# mgc147226, RNA-binding motif protein X-linked in Xenopus tropicalis [F6ZWI8]

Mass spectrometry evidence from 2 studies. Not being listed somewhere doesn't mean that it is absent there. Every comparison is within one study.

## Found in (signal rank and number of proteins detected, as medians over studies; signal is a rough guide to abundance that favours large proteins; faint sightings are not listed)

- embryo; rank 400 of 1900 (1 study)
- toe tip; rank 1000 of 2300 (1 study)
- back skin; rank 1200 of 2100 (1 study)
- toe tip with claw; rank 1400 of 2100 (1 study)